**Neurospora crassa dys-1, Deoxyhypusine synthase**

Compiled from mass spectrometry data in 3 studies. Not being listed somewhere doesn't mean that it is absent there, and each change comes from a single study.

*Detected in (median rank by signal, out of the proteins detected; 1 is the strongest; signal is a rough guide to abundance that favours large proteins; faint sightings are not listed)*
conidia | no. 1400 of 3600 (1 study)
mycelium | no. 1400 of 3600 (1 study)
cultured cells | no. 1700 of 3200 (2 studies, 1300 to 2200)